Proteins in serum-free conditioned medium from human Capan-2 pancreatic cancer cells [1-279 of 559]

Capan-2 cells, a human pancreatic ductal adenocarcinoma line, were grown in serum-free medium, and the concentrated conditioned medium was treated with either vehicle (DMSO) or IMP-2352, a biotinylated activity-based probe that irreversibly inhibits the secreted serine protease kallikrein-6 (KLK6). The proteins were then labelled with light or heavy formaldehyde by dimethylation before being mixed in equal parts. A small portion of this mix was analysed as a whole proteome, taken before N-terminal peptide enrichment.

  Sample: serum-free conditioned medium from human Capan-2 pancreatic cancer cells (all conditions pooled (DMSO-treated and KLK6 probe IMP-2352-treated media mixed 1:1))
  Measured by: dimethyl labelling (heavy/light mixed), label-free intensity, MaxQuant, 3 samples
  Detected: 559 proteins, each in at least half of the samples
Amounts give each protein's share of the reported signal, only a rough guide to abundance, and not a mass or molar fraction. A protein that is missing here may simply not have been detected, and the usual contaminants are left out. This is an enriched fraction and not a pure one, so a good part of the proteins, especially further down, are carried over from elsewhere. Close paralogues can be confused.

gene	description	abundance (ppm)	found in	usual location
RARRES1	Retinoic acid receptor responder protein 1	46000	3/3	membrane and secreted
TGM2	Protein-glutamine gamma-glutamyltransferase 2	36000	3/3	cytoplasm and cytosol
KLK6	Kallikrein-6	32000	3/3	secreted and nucleus
CTSD	Cathepsin D	28000	3/3	lysosome and melanosome
ACTB/ACTG2/ACTA1/…	Actin, cytoplasmic 1	28000	3/3	cytoplasm and cytoskeleton
TGFBI	Transforming growth factor-beta-induced protein ig-h3	24000	3/3	secreted and extracellular space
PKM	Pyruvate kinase PKM	23000	3/3	cytoplasm and nucleus
KLK10	Kallikrein-10	23000	3/3	secreted
CST3	Cystatin-C	21000	3/3	secreted
HSPG2	Basement membrane-specific heparan sulfate proteoglycan core protein	20000	3/3	secreted and extracellular space
LGALS3BP	Galectin-3-binding protein	20000	3/3	secreted and extracellular space
CSPG4	Chondroitin sulfate proteoglycan 4	18000	3/3	cell membrane and apical cell membrane
AGRN	Agrin	17000	3/3	secreted and extracellular space
LMNA	Prelamin-A/C	16000	3/3	nucleus and nucleoplasm
EPS8L2	Epidermal growth factor receptor kinase substrate 8-like protein 2	15000	3/3	cytoplasm and cell projection
EZR	Ezrin	15000	3/3	apical cell membrane and cell projection
HSP90AA1	Heat shock protein HSP 90-alpha	12000	3/3	nucleus and cytoplasm
TPP1	Tripeptidyl-peptidase 1	12000	3/3	lysosome and melanosome
LAMB3	Laminin subunit beta-3	11000	3/3	secreted and extracellular space
PLEC	Plectin	11000	3/3	cytoplasm and cytoskeleton
FAM3C	Protein FAM3C	11000	3/3	secreted and cytoplasmic vesicle
MSLN	Mesothelin	9800	3/3	cell membrane and Golgi
HSPA8	Heat shock cognate 71 kDa protein	9300	3/3	cytoplasm and melanosome
ANXA3	Annexin A3	9200	3/3	
H2AC6/H2AC25/H2AC4/…	Histone H2A type 1-C	9200	3/3	nucleus and chromosome
ACTN4	Alpha-actinin-4	8700	3/3	nucleus and cytoplasm
FLNB	Filamin-B	8600	3/3	cytoplasm and cell cortex
LAMC2	Laminin subunit gamma-2	8000	3/3	secreted and extracellular space
TUBB4B/TUBB4A/TUBB8	Tubulin beta-4B chain	7500	3/3	cytoplasm and cytoskeleton
FN1	Fibronectin	7100	3/3	secreted and extracellular space
CTSZ	Cathepsin Z	6900	3/3	lysosome
PLAU	Urokinase-type plasminogen activator	6700	3/3	secreted
TUBA1C/TUBA1B/TUBA8/…	Tubulin alpha-1C chain	6400	3/3	cytoplasm and cytoskeleton
CLSTN1	Calsyntenin-1	6300	3/3	postsynaptic cell membrane and endoplasmic reticulum
STMN1	Stathmin	6000	3/3	cytoplasm and cytoskeleton
KRT19	Keratin, type I cytoskeletal 19	6000	3/3	
ALDOA	Fructose-bisphosphate aldolase A	5900	3/3	cytoplasm and myofibril
HSPB1	Heat shock protein beta-1	5900	3/3	cytoplasm and nucleus
CAPG	Macrophage-capping protein	5800	3/3	nucleus and cytoplasm
TPM3	Tropomyosin alpha-3 chain	5800	3/3	cytoplasm and cytoskeleton
HEXA	Beta-hexosaminidase subunit alpha	5600	3/3	lysosome
BCAM	Basal cell adhesion molecule	5200	3/3	cell membrane
HLA-A	HLA class I histocompatibility antigen, A alpha chain	5100	3/3	cell membrane and endoplasmic reticulum
MUC1	Mucin-1	5000	3/3	apical cell membrane and secreted
AXL	Tyrosine-protein kinase receptor UFO	4900	3/3	cell membrane
THBS1	Thrombospondin-1	4600	3/3	secreted and cell surface
NUCB1	Nucleobindin-1	4500	3/3	Golgi and cytoplasm
S100A6	Protein S100-A6	4400	3/3	nucleus and cytoplasm
LAMA3	Laminin subunit alpha-3	4400	3/3	secreted and extracellular space
UBA1	Ubiquitin-like modifier-activating enzyme 1	4400	3/3	cytoplasm and mitochondrion
GOLM1	Golgi membrane protein 1	4300	3/3	Golgi
MVP	Major vault protein	4200	3/3	cytoplasm and nucleus
PCDH1	Protocadherin-1	3900	3/3	cell junction and cell membrane
ST14	Suppressor of tumorigenicity 14 protein	3700	3/3	membrane
APP	Amyloid-beta precursor protein	3700	3/3	cell membrane and membrane
FLNA	Filamin-A	3600	3/3	cytoplasm and cell cortex
HSPA1A/HSPA1B	Heat shock 70 kDa protein 1A	3600	3/3	cytoplasm and nucleus
PGAM1/PGAM4	Phosphoglycerate mutase 1	3400	3/3	
APEX1	DNA repair nuclease/redox regulator APEX1	3400	3/3	nucleus and nucleolus
PRDX1	Peroxiredoxin-1	3300	3/3	cytoplasm and melanosome
ALPP	Alkaline phosphatase, placental type	3300	3/3	cell membrane
CLU	Clusterin	3200	3/3	secreted and cytoplasm
PGLS	6-phosphogluconolactonase	3100	3/3	cytoplasm
SDC4	Syndecan-4	3100	3/3	membrane and secreted
TUBB/TUBB2B/TUBB2A/…	Tubulin beta chain	2900	3/3	cytoplasm and cytoskeleton
KRT18	Keratin, type I cytoskeletal 18	2800	3/3	nucleus and cytoplasm
SH3BGRL3	SH3 domain-binding glutamic acid-rich-like protein 3	2800	3/3	cytoplasm and cytosol
CTSH	Pro-cathepsin H	2800	3/3	lysosome
LSR	Lipolysis-stimulated lipoprotein receptor	2800	3/3	cell membrane and cell junction
ANXA1	Annexin A1	2700	3/3	nucleus and cytoplasm
PCBD1	Pterin-4-alpha-carbinolamine dehydratase	2600	3/3	cytoplasm and nucleus
TAGLN2	Transgelin-2	2600	3/3	
NPEPPS/NPEPPSL1	Puromycin-sensitive aminopeptidase	2600	3/3	cytoplasm and cytosol
NPM1	Nucleophosmin	2600	3/3	nucleus and nucleolus
TBCA	Tubulin-specific chaperone A	2600	3/3	cytoplasm and cytoskeleton
APLP2	Amyloid beta precursor like protein 2	2500	3/3	cell membrane and nucleus
C3	Complement C3	2500	3/3	secreted and cell surface
ACTN1	Alpha-actinin-1	2500	3/3	cytoplasm and cytoskeleton
CTSC	Dipeptidyl peptidase 1	2500	3/3	lysosome
FASN	Fatty acid synthase	2500	3/3	cytoplasm and melanosome
GANAB	Neutral alpha-glucosidase AB	2400	3/3	endoplasmic reticulum and Golgi
PTPRF	Receptor-type tyrosine-protein phosphatase F	2400	3/3	membrane
EEF1G	Elongation factor 1-gamma	2400	3/3	
EPS8L1	Epidermal growth factor receptor kinase substrate 8-like protein 1	2400	3/3	cytoplasm
TKT	Transketolase	2400	3/3	
ENO1	Alpha-enolase	2400	3/3	cytoplasm and cell membrane
RPS11	Small ribosomal subunit protein uS17	2300	2/3	cytoplasm and nucleus
PLAT	Tissue-type plasminogen activator	2300	3/3	secreted and extracellular space
GSN	Gelsolin	2300	3/3	cytoplasm and cytoskeleton
RPSA	Small ribosomal subunit protein uS2	2300	3/3	cell membrane and cytoplasm
TALDO1	Transaldolase	2300	3/3	nucleus and cytoplasm
MYH9	Myosin-9	2300	3/3	cytoplasm and cytoskeleton
KRT8	Keratin, type II cytoskeletal 8	2200	3/3	cytoplasm and nucleus
GRN	Progranulin	2100	3/3	secreted and lysosome
SPTAN1	Spectrin alpha chain, non-erythrocytic 1	2100	3/3	cytoplasm and cytoskeleton
BTD	Biotinidase	2100	3/3	secreted and extracellular space
SRSF3	Serine/arginine-rich splicing factor 3	2100	3/3	nucleus and cytoplasm
CCT5	T-complex protein 1 subunit epsilon	2100	3/3	cytoplasm and cytoskeleton
FUCA1	Tissue alpha-L-fucosidase	2100	3/3	lysosome
GPC1	Glypican-1	2100	3/3	cell membrane and endosome
HSP90AB1	Heat shock protein HSP 90-beta	2100	3/3	cytoplasm and melanosome
COL6A1	Collagen alpha-1(VI) chain	2100	3/3	secreted and extracellular space
MYH14	Myosin-14	2000	3/3	
VCL	Vinculin	1900	3/3	cell membrane and cell junction
LGALS3	Galectin-3	1900	3/3	cytoplasm and nucleus
H2BC13/H2BC14/H2BC15/…	Histone H2B type 1-L	1900	3/3	nucleus and chromosome
PDIA3	Protein disulfide-isomerase A3	1900	3/3	endoplasmic reticulum and melanosome
FKBP1A	Peptidyl-prolyl cis-trans isomerase FKBP1A	1900	3/3	cytoplasm and cytosol
SRSF1	Serine/arginine-rich splicing factor 1	1900	3/3	cytoplasm and nucleus
CLIC1	Chloride intracellular channel protein 1	1800	3/3	nucleus and cytoplasm
ANXA2/ANXA2P2	Annexin A2	1800	3/3	secreted and extracellular space
RPS28	Small ribosomal subunit protein eS28	1800	3/3	cytoplasm and cytosol
APRT	Adenine phosphoribosyltransferase	1800	3/3	cytoplasm
EEF1D	Elongation factor 1-delta	1800	3/3	nucleus
SPTBN1	Spectrin beta chain, non-erythrocytic 1	1700	3/3	cytoplasm and cytoskeleton
IPO7	Importin-7	1700	3/3	cytoplasm and nucleus
EPS8	Epidermal growth factor receptor kinase substrate 8	1700	3/3	cytoplasm and cell cortex
LOXL4	Lysyl oxidase homolog 4	1700	3/3	secreted and extracellular space
H4C1	Histone H4	1700	3/3	nucleus and chromosome
CLTC	Clathrin heavy chain 1	1700	3/3	cytoplasmic vesicle membrane and membrane
VPS35	Vacuolar protein sorting-associated protein 35	1700	3/3	cytoplasm and membrane
NAPRT	Nicotinate phosphoribosyltransferase	1600	3/3	cytoplasm and cytosol
DYNC1H1	Cytoplasmic dynein 1 heavy chain 1	1600	3/3	cytoplasm and cytoskeleton
PSME2	Proteasome activator complex subunit 2	1600	3/3	
GAA	Lysosomal alpha-glucosidase	1600	3/3	lysosome
MIA	Melanoma-derived growth regulatory protein	1600	3/3	secreted
RPS21	Small ribosomal subunit protein eS21	1600	3/3	cytoplasm and cytosol
SRSF7	Serine/arginine-rich splicing factor 7	1500	3/3	nucleus and cytoplasm
PDCD6	Programmed cell death protein 6	1500	3/3	endoplasmic reticulum and cytoplasmic vesicle
DNASE2	Deoxyribonuclease-2-alpha	1500	3/3	lysosome
COL18A1	Collagen alpha-1(XVIII) chain	1500	3/3	secreted and extracellular space
VASP	Vasodilator-stimulated phosphoprotein	1500	3/3	cytoplasm and cytoskeleton
GOT1	Aspartate aminotransferase, cytoplasmic	1500	3/3	cytoplasm
HNRNPU	Heterogeneous nuclear ribonucleoprotein U	1500	3/3	nucleus and chromosome
FDPS	Farnesyl pyrophosphate synthase	1400	3/3	cytoplasm
SEMA7A	Semaphorin-7A	1400	3/3	cell membrane
IGFBP6	Insulin-like growth factor-binding protein 6	1400	3/3	secreted
IQGAP1	Ras GTPase-activating-like protein IQGAP1	1400	3/3	cell membrane and nucleus
CORO1B	Coronin-1B	1400	3/3	cytoplasm and cytoskeleton
B4GALT1	Beta-1,4-galactosyltransferase 1	1400	3/3	Golgi and cell membrane
SEMA4B	Semaphorin-4B	1400	3/3	membrane
MIF	Macrophage migration inhibitory factor	1400	3/3	secreted and cytoplasm
QSOX1	Sulfhydryl oxidase 1	1300	3/3	Golgi and secreted
RPL13	Large ribosomal subunit protein eL13	1300	3/3	cytoplasm
PDXK	Pyridoxal kinase	1300	3/3	cytoplasm and cytosol
STIP1	Stress-induced-phosphoprotein 1	1300	3/3	cytoplasm and nucleus
ARPC4	Actin-related protein 2/3 complex subunit 4	1200	3/3	cytoplasm and cytoskeleton
NRP2	Neuropilin-2	1200	3/3	membrane and secreted
CDH1	Cadherin-1	1200	3/3	cell junction and adherens junction
CAPZA2	F-actin-capping protein subunit alpha-2	1200	3/3	
PSMB2	Proteasome subunit beta type-2	1100	3/3	cytoplasm and nucleus
RNPEP	Aminopeptidase B	1100	3/3	secreted
HSPA5	Endoplasmic reticulum chaperone BiP	1100	3/3	endoplasmic reticulum and melanosome
PRDX6	Peroxiredoxin-6	1100	3/3	cytoplasm and lysosome
HEXB	Beta-hexosaminidase subunit beta	1100	3/3	lysosome and cytoplasmic vesicle
RPS18	Small ribosomal subunit protein uS13	1100	3/3	cytoplasm
PDLIM1	PDZ and LIM domain protein 1	1000	3/3	cytoplasm and cytoskeleton
PPL	Periplakin	1000	3/3	cell junction and desmosome
EHD4	EH domain-containing protein 4	1000	3/3	early endosome membrane and recycling endosome membrane
MAPRE1	Microtubule-associated protein RP/EB family member 1	1000	3/3	cytoplasm and cytoskeleton
LAMA5	Laminin subunit alpha-5	1000	3/3	secreted and extracellular space
RPL7	Large ribosomal subunit protein uL30	1000	3/3	cytoplasm
SND1	Staphylococcal nuclease domain-containing protein 1	1000	3/3	cytoplasm and nucleus
BZW2	eIF5-mimic protein 1	1000	3/3	cytoplasm
NUMA1	Nuclear mitotic apparatus protein 1	1000	3/3	nucleus and nucleoplasm
LAMB1	Laminin subunit beta-1	990	3/3	secreted and extracellular space
FKBP3	Peptidyl-prolyl cis-trans isomerase FKBP3	990	3/3	nucleus
YBX1/YBX3/YBX2	Y-box-binding protein 1	990	3/3	cytoplasm and nucleus
RNH1	Ribonuclease inhibitor	990	3/3	cytoplasm and nucleus
SARG	Specifically androgen-regulated gene protein	970	3/3	cytoplasm
GAS6	Growth arrest-specific protein 6	970	3/3	secreted
TYMP	Thymidine phosphorylase	960	3/3	
HLA-B	HLA class I histocompatibility antigen, B alpha chain	940	3/3	cell membrane and endoplasmic reticulum
PAFAH1B2	Platelet-activating factor acetylhydrolase IB subunit alpha2	930	3/3	cytoplasm
MAT2A	S-adenosylmethionine synthase isoform type-2	930	3/3	
CTTN	Src substrate cortactin	890	3/3	cytoplasm and cytoskeleton
EIF5A/EIF5A2	Eukaryotic translation initiation factor 5A-1	880	3/3	cytoplasm and nucleus
BOLA2	BolA-like protein 2	880	3/3	cytoplasm and nucleus
ATIC	Bifunctional purine biosynthesis protein ATIC	870	3/3	cytoplasm and cytosol
PDLIM5	PDZ and LIM domain protein 5	850	3/3	postsynaptic density and presynapse
BSG	Basigin	840	3/3	melanosome and cell membrane
EHD1	EH domain-containing protein 1	840	3/3	recycling endosome membrane and early endosome membrane
RRBP1	Ribosome-binding protein 1	840	3/3	endoplasmic reticulum
EIF4B	Eukaryotic translation initiation factor 4B	830	3/3	
CSE1L	Exportin-2	830	3/3	cytoplasm and nucleus
PROCR	Endothelial protein C receptor	820	3/3	membrane
CLTA	Clathrin light chain A	810	3/3	cytoplasmic vesicle membrane and membrane
GGH	Gamma-glutamyl hydrolase	810	3/3	secreted and extracellular space
CBR1/CBR3	Carbonyl reductase [NADPH] 1	780	3/3	cytoplasm
CAP1	Adenylyl cyclase-associated protein 1	780	3/3	cell membrane
HNRNPR	Heterogeneous nuclear ribonucleoprotein R	780	3/3	nucleus and microsome
LASP1	LIM and SH3 domain protein 1	770	3/3	cytoplasm and cell cortex
SRSF2/SRSF8	Serine/arginine-rich splicing factor 2	760	3/3	nucleus and nucleoplasm
PSMA3	Proteasome subunit alpha type-3	750	3/3	cytoplasm and nucleus
PA2G4	Proliferation-associated protein 2G4	740	3/3	cytoplasm and nucleus
PAFAH1B3	Platelet-activating factor acetylhydrolase IB subunit alpha1	740	3/3	cytoplasm
PSMA1	Proteasome subunit alpha type-1	740	3/3	cytoplasm and nucleus
NHERF1	Na(+)/H(+) exchange regulatory cofactor NHE-RF1	740	3/3	cytoplasm and apical cell membrane
PKP3	Plakophilin-3	740	3/3	nucleus and cell junction
HLA-C	HLA class I histocompatibility antigen, C alpha chain	740	3/3	cell membrane and endoplasmic reticulum
HNRNPK	Heterogeneous nuclear ribonucleoprotein K	730	3/3	cytoplasm and nucleus
MTHFD1	C-1-tetrahydrofolate synthase, cytoplasmic	730	3/3	cytoplasm
VCP	Transitional endoplasmic reticulum ATPase	730	3/3	cytoplasm and cytosol
GPRC5A	Retinoic acid-induced protein 3	720	3/3	cell membrane and cytoplasmic vesicle membrane
MMP7	Matrilysin	720	3/3	secreted and extracellular space
PDCD5	Programmed cell death protein 5	720	3/3	
DPP3	Dipeptidyl peptidase 3	720	3/3	cytoplasm and cytosol
HSPA4	Heat shock 70 kDa protein 4	720	3/3	cytoplasm
VWA1	von Willebrand factor A domain-containing protein 1	710	3/3	secreted and extracellular space
CLIC4	Chloride intracellular channel protein 4	710	3/3	cytoplasm and cytoskeleton
TACSTD2	Tumor-associated calcium signal transducer 2	710	3/3	membrane
GAPDH	Glyceraldehyde-3-phosphate dehydrogenase	690	3/3	cytoplasm and cytosol
BAIAP2L1	BAR/IMD domain-containing adapter protein 2-like 1	680	3/3	cytoplasm and cytoskeleton
PSMB6	Proteasome subunit beta type-6	670	3/3	cytoplasm and nucleus
RPS9	Small ribosomal subunit protein uS4	670	3/3	cytoplasm and nucleus
PTPRJ	Receptor-type tyrosine-protein phosphatase eta	670	3/3	cell membrane and cell projection
MVD	Diphosphomevalonate decarboxylase	660	3/3	cytoplasm
NSFL1C	NSFL1 cofactor p47	650	3/3	nucleus and Golgi
USP5	Ubiquitin carboxyl-terminal hydrolase 5	650	3/3	cytoplasm and stress granule
CD109	CD109 antigen	640	2/3	cell membrane
SPINT1	Kunitz-type protease inhibitor 1	640	3/3	secreted and cytoplasm
EIF3A	Eukaryotic translation initiation factor 3 subunit A	630	3/3	cytoplasm
TFRC	Transferrin receptor protein 1	630	3/3	cell membrane and melanosome
AARS1	Alanine--tRNA ligase, cytoplasmic	620	3/3	cytoplasm and nucleus
KPNB1	Importin subunit beta-1	620	3/3	cytoplasm and nucleus
PPA1	Inorganic pyrophosphatase	620	3/3	cytoplasm
PRKCSH	Glucosidase 2 subunit beta	620	3/3	endoplasmic reticulum
MET	Hepatocyte growth factor receptor	620	3/3	membrane and secreted
SLC39A4	Zinc transporter ZIP4	620	3/3	cell membrane and recycling endosome membrane
RPL15	Large ribosomal subunit protein eL15	610	3/3	cytoplasm
PDCD6IP	Programmed cell death 6-interacting protein	610	3/3	cytoplasm and cytosol
DDAH1	N(G),N(G)-dimethylarginine dimethylaminohydrolase 1	610	3/3	
UGDH	UDP-glucose 6-dehydrogenase	610	3/3	
PRSS22	Brain-specific serine protease 4	600	3/3	secreted
CALU	Calumenin	590	3/3	endoplasmic reticulum and Golgi
NCL	Nucleolin	580	3/3	nucleus and nucleolus
H3C15/H3-4/H3C1/…	Histone H3.2	580	3/3	nucleus and chromosome
GALNT2	Polypeptide N-acetylgalactosaminyltransferase 2	570	3/3	Golgi and secreted
EEF2	Elongation factor 2	570	2/3	cytoplasm and nucleus
BLVRB	Flavin reductase (NADPH)	560	3/3	cytoplasm
TINAGL1	Tubulointerstitial nephritis antigen-like	550	3/3	secreted
AK2	Adenylate kinase 2, mitochondrial	550	3/3	mitochondrion
EIF4H	Eukaryotic translation initiation factor 4H	540	3/3	cytoplasm and perinuclear region
DDX39B/DDX39A	Spliceosome RNA helicase DDX39B	540	3/3	nucleus and cytoplasm
PLIN3	Perilipin-3	540	3/3	lipid droplet and endosome membrane
ALDH9A1	4-trimethylaminobutyraldehyde dehydrogenase	540	3/3	cytoplasm and cytosol
LDLR	Low-density lipoprotein receptor	530	3/3	cell membrane and membrane
RPS16	Small ribosomal subunit protein uS9	530	3/3	cytoplasm and nucleus
B3GAT3	Galactosylgalactosylxylosylprotein 3-beta-glucuronosyltransferase 3	520	3/3	Golgi
FBLN1	Fibulin-1	520	3/3	secreted and extracellular space
GLB1	Beta-galactosidase	520	3/3	lysosome and cytoplasm
CCT8	T-complex protein 1 subunit theta	510	3/3	cytoplasm and cytoskeleton
HSPA9	Stress-70 protein, mitochondrial	500	3/3	mitochondrion and nucleus
CCT3	T-complex protein 1 subunit gamma	500	3/3	cytoplasm
RPL3	Large ribosomal subunit protein uL3	500	3/3	nucleus and nucleolus
PSMD2	26S proteasome non-ATPase regulatory subunit 2	490	3/3	
DARS1	Aspartate--tRNA ligase, cytoplasmic	490	3/3	cytoplasm and cytosol
CCT6A	T-complex protein 1 subunit zeta	490	3/3	cytoplasm
HINT1	Adenosine 5'-monophosphoramidase HINT1	480	3/3	cytoplasm and nucleus
AKR1A1	Aldo-keto reductase family 1 member A1	480	3/3	cytoplasm and cytosol
ACTR2	Actin-related protein 2	480	3/3	cytoplasm and cytoskeleton
PSMC2	26S proteasome regulatory subunit 7	470	3/3	cytoplasm
DHX9	ATP-dependent RNA helicase A	470	3/3	nucleus and nucleoplasm
HSP90B1	Endoplasmin	460	3/3	endoplasmic reticulum and sarcoplasmic reticulum lumen
DDX17	Probable ATP-dependent RNA helicase DDX17	460	3/3	nucleus and nucleolus
PDIA6	Protein disulfide-isomerase A6	450	3/3	endoplasmic reticulum and cell membrane
MUC16	Mucin-16	450	3/3	cell membrane and secreted
PSMB5	Proteasome subunit beta type-5	450	3/3	cytoplasm and nucleus
SFN	14-3-3 protein sigma	450	3/3	cytoplasm and nucleus
ACLY	ATP-citrate synthase	450	3/3	cytoplasm and cytosol
FKBP4	Peptidyl-prolyl cis-trans isomerase FKBP4	440	3/3	cytoplasm and cytosol
VASN	Vasorin	440	3/3	membrane and secreted
NECTIN2	Nectin-2	440	3/3	cell membrane
LRRC47	Leucine-rich repeat-containing protein 47	430	3/3	
CAPN1	Calpain-1 catalytic subunit	430	3/3	cytoplasm and cell membrane
DBNL	Drebrin-like protein	430	3/3	cytoplasm and cytoskeleton
RHOC	Rho-related GTP-binding protein RhoC	430	3/3	cell membrane and cleavage furrow
PVR	Poliovirus receptor	430	3/3	cell membrane and secreted
COTL1	Coactosin-like protein	430	3/3	cytoplasm and cytoskeleton

Secreted and extracellular-matrix proteins rank high, including RARRES1, transglutaminase 2, TGFBI, cystatin C, perlecan, agrin and laminin-332 chains. The kallikreins KLK6 and KLK10 are among the most abundant proteins, and urokinase (PLAU) is also detected. Cytoplasmic proteins such as actin, pyruvate kinase and HSP90 are also prominent, which probably reflects cell turnover or vesicles in the medium. Because treated and untreated media were pooled, this list cannot show any effect of the probe. Values are each protein's share of total measured intensity, not absolute amounts. The three replicates are technical repeats of a single pooled sample.